Mesocricetus auratus Atp13a1, Manganese-transporting ATPase 13A1

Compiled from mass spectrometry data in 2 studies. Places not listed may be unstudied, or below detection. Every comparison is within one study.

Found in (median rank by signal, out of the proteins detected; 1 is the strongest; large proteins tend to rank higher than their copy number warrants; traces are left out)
- BHK-21 cells — #820 of 7000 (1 study)
- inferior colliculus — #3100 of 5000 (1 study)

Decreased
- 4 °C cold exposure vs 37 °C — hamster BHK-21 fibroblast cells — 1.3-fold (n=4)